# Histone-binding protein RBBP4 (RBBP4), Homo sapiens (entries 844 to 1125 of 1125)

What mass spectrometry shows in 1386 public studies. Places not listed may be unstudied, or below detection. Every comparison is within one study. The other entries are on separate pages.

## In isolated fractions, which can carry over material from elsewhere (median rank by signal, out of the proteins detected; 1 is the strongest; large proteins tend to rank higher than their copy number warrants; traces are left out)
- SW480 cells, culture medium	#340 of 3700 (2 studies, 170 to 510)
- THP-1 macrophages, culture medium	#200 of 1200 (1 study)
- HCT116 cells, nucleus	#310 of 3100 (4 studies, 210 to 410)
- engineered vascular tissue, ECM-enriched extract (guanidine)	#510 of 7800 (1 study)
- Kelly cells, culture medium	#150 of 690 (1 study)
- 3D bone model, culture medium	#280 of 2300 (1 study)
- THP-1 cells, culture medium	#260 of 2000 (1 study)
- C-33 A cells, cytoplasm	#290 of 2300 (1 study)
- Jurkat cells, extracellular vesicles	#340 of 3100 (2 studies, 170 to 510)
- MIA PaCa-2 cells, soluble fraction	#280 of 2000 (1 study)
- HS-5 cells, culture medium	#290 of 1900 (1 study)
- JEG-3 cells, extracellular vesicles	#270 of 1600 (1 study)
- HEK293 cells, cytosol	#400 of 3500 (1 study)
- LoVo cells, culture medium	#310 of 2100 (1 study)
- H3255 cells, culture medium	#200 of 840 (1 study)
- Expi293F cells, extracellular vesicles	#360 of 2900 (1 study)
- KG-1a cells, SMA-resistant membranes	#360 of 2700 (1 study)
- SUP-B15 cells, cell surface	#340 of 2300 (1 study)
- HAP1 cells, nucleus	#360 of 2400 (1 study)
- HaCaT cells, culture medium	#240 of 1100 (1 study)
- Huh7 cells, polysomes	#240 of 1100 (1 study)
- glioma cells, extracellular vesicles	#230 of 980 (1 study)
- U937 cells, culture medium	#340 of 2100 (1 study)
- ARH-77 cells, cell surface	#370 of 2500 (1 study)
- U2OS cells, mitochondria-enriched membranes	#470 of 3900 (1 study)
- BLaER1 cells, chromatin	#530 of 4800 (1 study)
- KOPN-8 cells, cell surface	#360 of 2100 (1 study)
- engineered vascular tissue, soluble extract	#720 of 8100 (1 study)
- fetal cortex cerebroids, soluble ECM fraction	#440 of 2800 (1 study)
- rhabdomyosarcoma cells, membranes	#550 of 4500 (1 study)
- EBV B lymphoblastoid cells, cell surface	#440 of 2700 (1 study)
- RS4;11 cells, cell surface	#430 of 2600 (1 study)
- MEG-01 cells, secretome	#400 of 2300 (1 study)
- HEK293T cells, extracellular vesicles	#390 of 2100 (2 studies, 380 to 400)
- REH cells, cell surface	#400 of 2300 (1 study)
- HCC4018 cells, culture medium	#330 of 1500 (1 study)
- Man-13 embryonic stem cells, culture medium	#420 of 2300 (1 study)
- HUVEC, culture medium	#480 of 3100 (1 study)
- HEK293 cells, soluble fraction	#570 of 4300 (1 study)
- U2OS cells, mitochondrial membranes	#520 of 3600 (1 study)
- BEL-1 cells, cell surface	#420 of 2300 (1 study)
- KE-37 cells, centrosomes	#480 of 3000 (1 study)
- HNSCC cell lines, culture medium	#480 of 3000 (1 study)
- JEG-3 cells, extracellular vesicles (Homo sapiens with Zika virus)	#360 of 1600 (1 study)
- SEM cells, cell surface	#440 of 2400 (1 study)
- iPSC-derived cardiomyocytes, culture medium	#360 of 1500 (1 study)
- K562 cells, NP-40-soluble fraction	#680 of 5400 (1 study)
- RPMI 8226 cells, cell surface	#510 of 2900 (2 studies, 450 to 570)
- HEK293 cells, polysome fractions 11-20	#450 of 2300 (1 study)
- pancreatic cancer cells, culture medium	#350 of 1300 (1 study)
- OMM2.5 cells, extracellular vesicles	#380 of 1600 (1 study)
- induced pluripotent stem cells, culture medium	#380 of 1600 (1 study)
- BV-173 cells, cell surface	#490 of 2500 (1 study)
- MIA PaCa-2 cells, culture medium	#500 of 2600 (2 studies, 450 to 560)
- pancreatic cancer stem cells, culture medium	#370 of 1400 (1 study)
- apoptotic bodies, extracellular vesicles	#480 of 2200 (1 study)
- brain microvascular endothelial cells, extracellular vesicles (Homo sapiens with Escherichia coli)	#350 of 1200 (1 study)
- Huh7 cells, nucleus	#660 of 4200 (1 study)
- NLF cells, plasma membrane	#680 of 4300 (1 study)
- retina, extracellular vesicles	#370 of 1300 (1 study)
- AGS cells, extracellular vesicles (Homo sapiens with Helicobacter pylori)	#410 of 1600 (1 study)
- HCT116 cells, membranes	#580 of 3100 (2 studies, 480 to 680)
- TOM-1 cells, cell surface	#510 of 2300 (1 study)
- brain microvascular endothelial cells, extracellular vesicles	#420 of 1500 (1 study)
- MM.1S cells, cell surface	#580 of 2900 (1 study)
- HEK293 cells, culture medium	#470 of 1900 (2 studies, 200 to 750)
- HEK293F cells, cytoplasm	#830 of 5700 (1 study)
- HEK293T cells, FUS droplets	#540 of 2400 (1 study)
- Kelly cells, plasma membrane	#640 of 3400 (1 study)
- MOLM-13 cells, mitochondria	#510 of 2100 (1 study)
- HT-29 cells, culture medium	#530 of 2200 (1 study)
- BEAS-2B cells, cytoplasm	#720 of 3800 (1 study)
- kidney organoids, cellular fraction	#750 of 4100 (1 study)
- RPE1 cells, DNA-protein cross-links	#550 of 2200 (1 study)
- pancreatic cancer cell lines, cell surface	#710 of 3600 (1 study)
- AMO-1 cells, cell surface	#610 of 2600 (3 studies, 430 to 620)
- L363 cells, cell surface	#640 of 3000 (1 study)
- COLO 205 cells, culture medium	#570 of 2200 (1 study)
- glioblastoma cells, mitochondria-associated membranes	#1100 of 7500 (1 study)
- pancreatic cancer cell lines, culture medium	#510 of 1800 (1 study)
- induced pluripotent stem cells, mitochondria-enriched membranes	#700 of 3300 (1 study)
- SUIT-2 cells, culture medium	#540 of 1900 (1 study)
- neuroblastoma xenograft, plasma membrane	#810 of 4300 (1 study)
- PANC-1 cells, culture medium	#680 of 2800 (1 study)
- HEK293 cells, exported nanoparticle-condensate complexes	#640 of 2500 (1 study)
- NCCIT cells, membranes	#760 of 3400 (1 study)
- MOLM-14 cells, extracellular vesicles	#700 of 2800 (1 study)
- fibroblasts, mitochondria	#640 of 2300 (1 study)
- MCF10A cells, extracellular vesicles	#600 of 2100 (1 study)
- MDA-MB-231 cells, extracellular vesicles	#610 of 2100 (1 study)
- IMR-5 cells, plasma membrane	#900 of 4500 (1 study)
- cerebral cortex, microvessels	#1100 of 6100 (1 study)
- HEK293F cells, cytosol	#730 of 2900 (1 study)
- NBL-S cells, plasma membrane	#960 of 4800 (1 study)
- MDA-MB-468 cells, culture medium	#690 of 2400 (1 study)
- HBEC34-KT cells, culture medium	#1000 of 5000 (1 study)
- SH-SY5Y cells, plasma membrane	#950 of 4600 (1 study)
- SK-N-AS cells, plasma membrane	#940 of 4400 (1 study)
- HEK293 cells, mitochondria	#1200 of 6900 (3 studies, 1100 to 1900)
- umbilical vein endothelial cells, mitochondria	#800 of 2900 (1 study)
- NB-EBC1 cells, plasma membrane	#1100 of 5000 (1 study)
- MDA-MB-231 cells, cytosol	#990 of 4200 (1 study)
- colorectal cancer organoids, culture medium	#940 of 3700 (1 study)
- kidney organoids, extracellular matrix	#920 of 3500 (1 study)
- fibroblasts, nucleus (Homo sapiens with Murine respirovirus)	#1300 of 6600 (1 study)
- MDA-MB-231 cells, membranes	#1000 of 4300 (1 study)
- PC-3 cells, membranes	#1100 of 4600 (1 study)
- LNCaP cells, extracellular vesicles	#1000 of 3800 (1 study)
- H1299 cells, nuclear inclusions	#980 of 3300 (1 study)
- fibroblasts, nucleus	#1400 of 6600 (1 study)

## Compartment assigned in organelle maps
- nucleus	NCI-H1568 cells, NCI-H2009 cells, liver, HEK293 cells, SGBS adipocytes, SGBS preadipocytes, THP-1 cells, iNeurons, HCT116 cells

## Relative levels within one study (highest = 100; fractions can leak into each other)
- bone cancer cell lines 100, haematopoietic and lymphoid cancer cell lines 84, prostate cancer cell lines 62, urinary tract cancer cells 62, down to pleura cancer cell lines 25
- HCC1187 cells 100, BT-549 cells 75, HCC1569 cells 74, HCC70 cells 71, down to SK-BR-3 cells 49
- neural progenitor cells 100, induced pluripotent stem cells 75, cortical neurons 39
- embryoid bodies 100, induced pluripotent stem cells 67, foreskin fibroblasts 38
- embryoid bodies 100, embryonic stem cells 90, foreskin fibroblasts 56
- THP-1 cells 100, U-937 cells 94, RS4;11 cells 87, KG-1a cells 87, down to ML-2 cells 39
- COR-L24 cells 100, KYSE-270 cells 54, TT cells 53, SU.86.86 cells 46
- 2102Ep cells 100, embryonic stem cells 92, foreskin fibroblasts 32
- lateral ganglionic eminence 100, medial ganglionic eminence 92, cerebral cortex 89, striatum 72, down to spinal cord 25
- induced pluripotent stem cells 100, iPSC-derived endothelial cells 35, HUVEC 28
- Jurkat cells 100, HEK293T cells 71, SK-N-AS cells 49, CAL-33 cells 25
- stromal vascular fraction 100, white adipose tissue 69, adipocytes 31
- HEK293T cells 100, U2OS cells 92, HCT116 cells 85, RPE1 cells 54
- Jurkat cells 100, K562 cells 89, LPS141 cells 85, A431 cells 75, down to SK-MEL-147 cells 41
- NCI-H23 cells culture medium 100, NCI-H1975 cells culture medium 44, NCI-H1437 cells culture medium 40
- GIN28 cells membranes 100, astrocytes membranes 92, GIN8 cells membranes 71, GIN31 cells membranes 34
- PANC-1 cells 100, PANC-1 and stellate cell co-culture 86, pancreatic stellate cells 12
- bone marrow reticulocytes 100, reticulocytes 24
- fractions of neural stem cells: nucleus 100, whole 34, cytosol 23
- fractions of HEK293T cells: whole 100, microsomes 85, REEP5-positive ER membrane vesicles 47
- fractions of HEK293T cells: whole 100, microsomes 69, SEC61b-positive ER membrane vesicles 57
- fractions of MDA-MB-231 cells: small extracellular vesicles 100, large extracellular vesicles 82, blebbisomes 54, motile vesicles 33

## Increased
- primary human brain astrocytes cultured from healthy cortical tissue; SARS-CoV-2 infection vs mock: 1.3-fold (n=3)
- primary human brain astrocytes cultured from healthy cortical tissue; HIV-1 and SARS-CoV-2 co-infection vs mock: 1.7-fold (n=3)
- primary B cells isolated from human peripheral blood and cultured; EBV infection (4 days) vs uninfected: 1.4-fold (n=3)
- human bone marrow reticulocytes vs human circulating reticulocytes isolated from peripheral blood; bone marrow (immature) reticulocytes vs circulating reticulocytes: 3.9-fold (n=4)
- human BT-549 breast cancer cells vs human MCF-10A breast epithelial cells; BT-549 triple-negative breast cancer cells vs non-tumorigenic MCF-10A cells: 1.5-fold (n=9)
- human cultured cell line; CHIP knockout vs wild type, both with DMSO: 1.5-fold (n=3)
- embryoid bodies differentiated from human hi12 iPSCs vs human hi12 induced pluripotent stem cells; embryoid bodies vs iPSCs: 1.5-fold (n=3)
- culture medium of human HaCaT keratinocytes; V8 protease (24 h) vs vehicle control: 1.8-fold (n=5)
- hepatic progenitor cells (day 9 of differentiation) derived from human embryonic stem cells; HNF4A DNA-binding domain deletion vs wild type, at day 9: 1.8-fold (n=4)
- human HFF-1 foreskin fibroblasts; HCMV infection (72 h) vs mock, in wild-type cells: 1.5-fold (n=4)
- human HFF-1 foreskin fibroblasts; HCMV infection (72 h) vs mock, in ZAP knockout cells: 1.6-fold (n=4)
- day-12 induced neurons derived from human H9 embryonic stem cells; FAM134A/B/C, TEX264 and CCPG1 quintuple knockout vs wild type: 1.4-fold (n=3)
- day-12 induced neurons derived from human H9 embryonic stem cells; ATG12 knockout vs wild type: 1.4-fold (n=3)
- human induced pluripotent stem cells 201B7 vs human dermal fibroblasts HDF1388 in culture; iPSC 201B7 vs parental dermal fibroblasts: 2.5-fold (n=3)
- small extracellular vesicles from the supernatant of human iPSC-derived astrocytes; JC polyomavirus infection (day 14) vs mock infection: 2.3-fold (n=4)
- small extracellular vesicles from the supernatant of human iPSC-derived astrocytes; JC polyomavirus infection (day 21) vs mock infection: 2.3-fold (n=4)
- small extracellular vesicles from the supernatant of human iPSC-derived astrocytes; JC polyomavirus infection (day 28) vs mock infection: 3.6-fold (n=4)
- liver tissue from patients with hepatocellular carcinoma; hepatocellular carcinoma tumor vs adjacent non-tumor tissue: 2-fold (n=124)
- formalin-fixed paraffin-embedded liver tissue from patients with hepatocellular carcinoma; lymphocyte-rich hepatocellular carcinoma vs adjacent normal tissue: 1.6-fold (n=13)
- surgically resected lung tissue from lung adenocarcinoma patients; lung adenocarcinoma vs matched adjacent normal lung: 1.8-fold (n=22)
- early-stage non-small cell lung cancer tumours; large cell neuroendocrine carcinoma vs adenocarcinoma: 1.7-fold (n=10)
- mitochondria isolated from COX4I1-knockout human MOLM-13 leukemia cells; wild-type COX4I1 cDNA vs empty vector: 1.4-fold (n=3)
- extracellular vesicles secreted by human MOLM-14 acute myeloid leukemia cells; 100 nM crenolanib vs DMSO control: 1.5-fold (n=3)
- extracellular vesicles secreted by human MOLM-14 acute myeloid leukemia cells; 10 nM crenolanib plus 50 nM HPI-1 vs DMSO control: 1.4-fold (n=3)
- primary human myotubes differentiated in culture from skeletal muscle myoblasts in serum-free medium; day 10 vs day 1 of differentiation, without IGF1: 2.2-fold (n=4)
- primary human myotubes differentiated in culture from skeletal muscle myoblasts in serum-free medium; day 10 vs day 1 of differentiation, with IGF1: 1.8-fold (n=4)
- formalin-fixed paraffin-embedded pancreas tissue from people; acinar cell carcinoma vs normal: 1.7-fold (n=9)
- formalin-fixed paraffin-embedded pancreas tissue from people; pancreatoblastoma vs normal: 2.6-fold (n=9)
- human induced pluripotent stem cell-derived retinal pigment epithelium monolayers; 48 h after enzymatic dissociation vs undissociated monolayer: 1.6-fold (n=3)
- whole saliva of adults aged 55-64 years; periodontitis vs periodontally healthy: 3.1-fold (n=15)
- FFPE salivary gland tissue from patients; salivary duct carcinoma vs non-tumoral tissue: 8.1-fold (n=3)
- human SW620 colorectal cancer cells; oxaliplatin vs untreated, both with OGT knockdown: 1.6-fold (n=3)
- human U-2 OS osteosarcoma cells; IFN-γ (24 h) vs untreated control at 24 h: 1.6-fold (n=3)

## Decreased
- human 1BR3-hTERT immortalized fibroblasts; 6 Gy irradiation (48 h) vs untreated, in PBRM1 knockout cells: 1.5-fold (n=2)
- human A549 lung carcinoma cells (lysate); actinomycin D + nutlin-3a vs untreated: 1.7-fold (n=3)
- extracellular vesicles isolated from human amniotic fluid; term vs second trimester gestation: 2-fold (n=6)
- differentiated epithelial cells of human colon organoids grown in vitro vs stem cells of human colon organoids grown in vitro; differentiated cells vs stem cells: 1.7-fold (n=3)
- cortical neurons differentiated from human induced pluripotent stem cells vs neural progenitor cells differentiated from human induced pluripotent stem cells; neurons vs neural progenitor cells: 2.6-fold (n=6)
- normal human dermal fibroblasts cultured in vitro; conversion into adipocyte-like cells vs non-converted fibroblasts: 1.7-fold (n=6)
- human neocortex-derived neuroepithelial stem cell cultures; 30 days of differentiation vs undifferentiated stem cells: 1.5-fold (n=3)
- human neocortex-derived neuroepithelial stem cell cultures; 60 days of differentiation vs undifferentiated stem cells: 1.6-fold (n=3)
- human neocortex-derived neuroepithelial stem cell cultures; 90 days of differentiation vs undifferentiated stem cells: 2.1-fold (n=3)
- human neocortex-derived neuroepithelial stem cell cultures; 120 days of differentiation vs undifferentiated stem cells: 1.5-fold (n=2)
- adipocytes differentiated in culture from stromal vascular fraction cells of human subcutaneous adipose tissue; rosiglitazone vs solvent control: 1.5-fold (n=7)
- human EW-7 Ewing sarcoma cells with doxycycline-inducible EWSR1-FLI1 shRNA; doxycycline-induced EWSR1-FLI1 knockdown vs untreated: 1.5-fold (n=3)
- human HCC827 lung adenocarcinoma cells; gefitinib-resistant HCC827/GR vs parental HCC827: 1.6-fold (n=3)
- human HEK293 cells; MRPS27 knockout vs wild type: 1.7-fold (n=4)
- human HEK293 cells; MRPS31 knockout vs wild type: 1.5-fold (n=4)
- human HEK293 cells; BI03058451 (1 µM, 24 h) vs DMSO: 1.3-fold (n=3)
- human HEK293 cells; cycloheximide (100 µg/ml, 24 h) vs DMSO: 1.3-fold (n=3)
- human HEK293 cells; CC-885 (1 µM, 24 h) vs DMSO: 1.3-fold (n=3)
- lysosomes purified from human HEK293T cells; LYSET knockout vs wild type: 1.5-fold (n=3)
- CD34-positive hematopoietic stem cells from mobilized peripheral blood of healthy donors, expanded in vitro; 14 days on 3D PDMS scaffolds vs day 0: 1.6-fold (n=4)
- human hematopoietic stem cells cultured ex vivo; day 11 vs day 7 of culture: 3.8-fold (n=4)
- differentiated human HepaRG liver cells; 10 µM tebufenpyrad vs DMSO, 24 h: 1.8-fold (n=3)
- human induced pluripotent stem cells undergoing hepatogenic differentiation; day 12 of hepatogenic differentiation vs day 0 undifferentiated: 4.1-fold (n=4)
- human induced pluripotent stem cells undergoing hepatogenic differentiation; day 12 of HC3X differentiation vs day 0 undifferentiated: 8.8-fold (n=4)
- human induced pluripotent stem cells undergoing hepatogenic differentiation; day 20 of HC3X differentiation vs day 0 undifferentiated: 9.5-fold (n=4)
- human HT-1080 fibrosarcoma cells; miR-940 overexpression vs control pre-miR transfection: 1.8-fold (n=4)
- human hTERT RPE-1 retinal pigment epithelial cells; ionizing radiation-induced senescence vs proliferating cells: 2.2-fold (n=4)
- human Huh7 hepatoma cells; MERS-CoV infection (24 h) vs mock: 1.4-fold (n=3)
- polysomes isolated from human Huh7 cells; poliovirus (4 h) vs mock: 2-fold (n=3)
- human imBMEP-A immortalized bone marrow erythroid progenitor cells; day 7 vs day 0 of differentiation: 4.9-fold (n=8)
- NP-40-insoluble fraction of human IMR90 lung fibroblasts; replicative senescent vs proliferative: 1.5-fold (n=4)
- NP-40-soluble fraction of human IMR90 lung fibroblasts; replicative senescent vs proliferative: 1.6-fold (n=4)
- NP-40-soluble fraction of human IMR90 lung fibroblasts; replicative senescent vs proliferative, both ATP-supplemented: 1.6-fold (n=4)
- total lysate of human IMR90 lung fibroblasts; replicative senescent vs proliferative: 1.6-fold (n=4)
- induced hepatocytes differentiated from human iPSCs in culture vs human induced pluripotent stem cells; induced hepatocytes vs iPSCs, both control: 2.9-fold (n=5)
- human hiPSC-derived Ngn2-induced neurons vs human hiPSCs; Ngn2-induced neurons (18 days) vs hiPSCs: 3.1-fold (n=2)
- human iPSC-derived NGN2-induced glial-free excitatory neurons (igNeurons) differentiated from iPSCs; day 40 neurons vs undifferentiated iPSCs: 4-fold (n=3)
- human iPSC-derived cells carrying doxycycline-inducible NGN2, cultured feeder-free; day 7 of neuronal induction vs undifferentiated iPSCs: 2.5-fold (n=3)
- human iPSC-derived cells carrying doxycycline-inducible NGN2, cultured feeder-free; day 14 of neuronal induction vs undifferentiated iPSCs: 2.7-fold (n=3)
- human iPSC-derived cardiomyocytes; day 60 vs day 5 of maturation, wild type: 4.6-fold (n=3)
- human iPSC-derived cardiomyocytes; day 60 vs day 5 of maturation, cTnC D65A mutant: 2.3-fold (n=3)
- human iPSC-derived endothelial cells vs human induced pluripotent stem cells; iPSC-derived endothelial cells (day 21) vs undifferentiated iPSCs: 2.8-fold (n=3)
- human induced pluripotent stem cells differentiated into keratinocytes in culture; day 17 of differentiation vs day 0: 1.8-fold (n=5)
- human KOLF2.1J iPSCs differentiated into neurons in culture; day 10 of neuronal differentiation vs undifferentiated iPSCs: 2-fold (n=5)
- human KOLF2.1J iPSCs differentiated into neurons in culture; day 14 of neuronal differentiation vs undifferentiated iPSCs: 2.5-fold (n=5)
- human KOLF2.1J iPSCs differentiated into neurons in culture; day 21 of neuronal differentiation vs undifferentiated iPSCs: 3.3-fold (n=5)
- human KOLF2.1J iPSCs differentiated into neurons in culture; day 28 of neuronal differentiation vs undifferentiated iPSCs: 6.3-fold (n=5)
- human Ff-I01 iPSCs differentiated into hepatocyte-like cells in 2D culture; day 11 of differentiation vs day 0 iPSCs: 1.8-fold (n=3)
- human Ff-I01 iPSCs differentiated into hepatocyte-like cells in 2D culture; day 13 of differentiation vs day 0 iPSCs: 2.7-fold (n=3)
- human Ff-I01 iPSCs differentiated into hepatocyte-like cells in 2D culture; day 17 of differentiation vs day 0 iPSCs: 4.3-fold (n=2)
- human Ff-I01 iPSCs differentiated into hepatocyte-like cells in 2D culture; day 21 of differentiation vs day 0 iPSCs: 4.9-fold (n=3)
- human jejunal enteroids derived from adult stem cells; apical-out suspension culture vs Matrigel culture, both in differentiation medium for 6 days: 3.1-fold (n=4)
- lysosomes isolated by Lyso-IP from human K562 CRISPRi cells (total lysosomal extract); ATP6V1E1 knockdown vs non-targeting control: 2-fold (n=3)
- culture medium of human kidney PDGFRβ+ mesenchymal cells; TGF-β1 (72 h) vs untreated: 1.4-fold (n=3)
- human KM-12 colorectal cancer cells; 100 nM CG-428 (2 h) vs DMSO: 1.5-fold (n=3)
- immortalized human KM155C25 skeletal muscle satellite cells; differentiation day 4 (96 h) vs proliferating myoblasts (day -1): 1.4-fold (n=3)
- human LNCaP cells grown in charcoal-stripped serum medium; 10 nM R1881 vs ethanol vehicle: 1.7-fold (n=3)
- human LUHMES cells differentiated towards neurons in culture; day 15 of differentiation vs day 0, wild type: 1.7-fold (n=3)
- monocyte-derived myeloid cells from healthy human blood donors vs monocytes from healthy human blood donors; M1 macrophages vs monocytes: 1.7-fold (n=3)
- monocyte-derived myeloid cells from healthy human blood donors vs monocytes from healthy human blood donors; M2 macrophages vs monocytes: 1.7-fold (n=3)
- human MDA-MB-231 breast cancer cells; palbociclib (7 days) vs DMSO, in serum-containing medium: 2.5-fold (n=2)
- human MDA-MB-231 breast cancer cells; palbociclib (7 days) vs DMSO, serum-free medium for the last 24 h: 2.2-fold (n=3)
- serum-free culture medium of human MDA-MB-231 breast cancer cells; palbociclib (7 days) vs DMSO: 1.3-fold (n=3)
- human MDA-MB-231 triple-negative breast cancer cells; radioresistant vs parental (radiosensitive): 1.7-fold (n=3)
- WHO grade I meningioma tumour tissue from patients; formalin-fixed paraffin-embedded vs fresh frozen preservation: 1.9-fold (n=8)
- pancreatic cells differentiated in vitro from human embryonic stem cell line HUES8; day 59 duct-like organoids vs day 13 pancreatic progenitors: 1.6-fold (n=3)
- human PC3 prostate cancer cells vs human RWPE-1 benign prostate epithelial cells; PC3 prostate cancer cells vs benign RWPE-1 cells, both in MEM: 1.8-fold (n=3)
- human ReNcell neural stem cells differentiated into neurons; day 3 vs day 0 of neuronal induction, 2D culture: 1.5-fold (n=2)
- human ReNcell neural stem cells differentiated into neurons; day 8 vs day 0 of neuronal induction, 2D culture: 1.9-fold (n=2)
- human ReNcell neural stem cells differentiated into neurons; day 18 vs day 0 of neuronal induction, 2D culture: 2.3-fold (n=2)
- human ReNcell neural stem cells differentiated into neurons; day 3 vs day 0 of neuronal induction, 3D culture: 1.7-fold (n=2); this study has 2 more such comparisons
- human RPE1 cells arrested in G1 with palbociclib; palbociclib 6 days vs 2 days: 1.3-fold (n=3)
- in vitro differentiated human SGBS adipocytes; 10 µM TBBPA vs DMSO (4 days): 1.6-fold (n=4)
- in vitro differentiated human SGBS adipocytes; 10 µM TBBPS vs DMSO (4 days): 2-fold (n=4)
- in vitro differentiated human SGBS adipocytes; 10 µM TCBPA vs DMSO (4 days): 1.8-fold (n=4)
- in vitro differentiated human SGBS adipocytes; 10 µM TCBPS vs DMSO (4 days): 1.8-fold (n=4); this study has 4 more such comparisons
- human SH-SY5Y neuroblastoma cells infected with Trypanosoma cruzi; ST8Sia2 siRNA silencing vs transfection reagent alone, both infected with T. cruzi: 1.8-fold (n=3)
- formalin-fixed paraffin-embedded testis biopsies from men with azoospermia; Sertoli cell only syndrome vs obstructive azoospermia with normal spermatogenesis: 4.1-fold (n=9)
- PMA-differentiated human THP-1 macrophages vs human THP-1 cells; PMA-differentiated M0 macrophages vs undifferentiated THP-1 monocytes: 1.9-fold (n=3)
- human naive pluripotent stem cells differentiated in 2D culture toward trophectoderm; 2% DMSO vs N2B27 medium without DMSO: 1.5-fold
- human WI-38 fibroblast cells; aging vs control: 2.3-fold

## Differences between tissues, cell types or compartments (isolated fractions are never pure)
- Homo sapiens; embryonal carcinoma cells vs foreskin fibroblasts: 3.4-fold higher (n=3)
- Homo sapiens A549 cells; late vs early endosomes, infected without amphotericin B: 1.8-fold higher (n=3)
- Homo sapiens; primary adipocytes vs stromal vascular fraction: 3.2-fold lower (n=7)
- archival FFPE triple-negative breast cancer tissue, laser-microdissected cellular neighborhoods; immune-enriched vs tumor-enriched cellular neighborhood: 1.6-fold lower (n=4)
- Homo sapiens CD4+ T cells; nucleus vs cytosol, resting cells: 6.2-fold higher (n=3)
- cortical brain tissue of healthy adult humans; isolated cerebral vessels vs bulk cortical tissue: 3.1-fold higher (n=4)
- Homo sapiens cultured cells; nucleus vs cytoplasm in mock-infected cells: 3.2-fold higher (n=4)
- Homo sapiens; embryonic stem cells vs foreskin fibroblasts: 2.8-fold higher (n=3)
- laser-capture microdissected formalin-fixed lung tissue from humans; epithelium overlying fibroblastic foci vs IPF alveoli: 1.6-fold higher (n=11)
- Homo sapiens; fibroblasts vs iPSCs: 1.7-fold lower (n=3)
- Homo sapiens; foreskin fibroblasts vs H9 embryonic stem cells: 1.6-fold lower (n=3)
- Homo sapiens; foreskin fibroblasts vs HS980 embryonic stem cells: 1.6-fold lower (n=3)
- Homo sapiens; HCT116 vs HCT15 cells, both with BSA vehicle: 1.8-fold higher (n=6)
- Homo sapiens HEK293F cells; nuclear fraction vs cytoplasmic fraction: 3.4-fold higher (n=4)
- human HEK293T cells expressing cleavable epitope-tagged SEC61b; microsomes vs cell lysate: 1.5-fold lower (n=3)
- Homo sapiens; Huh-7 Lunet hepatoma cells vs HEK293 cells: 1.6-fold lower (n=4)
- Homo sapiens; HUVECs vs iPSCs: 3.3-fold lower (n=3)
- Homo sapiens iPSC-derived cortical neurons; neurites vs somata, wild-type ZNF804A: 2.6-fold lower (n=5)
- sorted cells of the IDH1-mutant astrocytoma-derived line LGG275 after growth factor withdrawal; CD44-negative GLAST-negative oligodendrocyte-like cells vs CD44-positive GLAST-positive astrocyte-like cells: 1.6-fold higher (n=3)
- Homo sapiens; liver sinusoidal endothelial cells vs hepatocytes: 2-fold higher (n=3)
- extracellular vesicles from human MDA-MB-231 breast cancer cells; MoVes vs small EVs: 2.9-fold lower (n=3)
- human neural stem cells; nucleus vs whole cell input: 2.9-fold higher (n=4)
- human neural stem cells; nucleus vs cytosol: 4-fold higher (n=4)
- Homo sapiens; islets vs exocrine tissue, non-pregnant: 2.5-fold higher (n=6)
- Homo sapiens; stroma vs tumor epithelium: 2-fold lower (n=15)
- Homo sapiens; SCC-25 cells vs HSC-6 cells: 2.9-fold lower (n=3)
- formalin-fixed paraffin-embedded mid-gestation human fetal brain tissue (14-16 gestational weeks); spinal cord vs cerebral cortex: 3.4-fold lower (n=6)
- human SW480 colorectal cancer cells; small extracellular vesicles vs cell lysate: quantified only in SW480 lysate (n=3)
- human SW480 colorectal cancer cells; small membrane-bound remnants vs cell lysate: 4.8-fold lower (n=3)
- human SW620 colorectal cancer cells; small extracellular vesicles vs cell lysate: 41-fold lower (n=3)
- human SW620 colorectal cancer cells; large extracellular vesicles vs cell lysate: 13-fold lower (n=3)
- human SW620 colorectal cancer cells; small membrane-bound remnants vs cell lysate: 6.4-fold lower (n=3)

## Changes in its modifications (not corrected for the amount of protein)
- S110 phosphorylation (Q09028): human BL-2 Burkitt lymphoma cells; 30 min anti-IgM stimulation vs unstimulated, both with DMSO solvent: 1.5-fold higher (n=2)
- S110 phosphorylation (Q09028): human U937 cells (control clones); TNF (3 h) vs DMSO vehicle: 1.8-fold higher (n=7)
- T144 phosphorylation (Q09028): human BL-2 Burkitt lymphoma cells; 30 min anti-IgM stimulation vs unstimulated, both with DMSO solvent: 1.8-fold higher (n=2)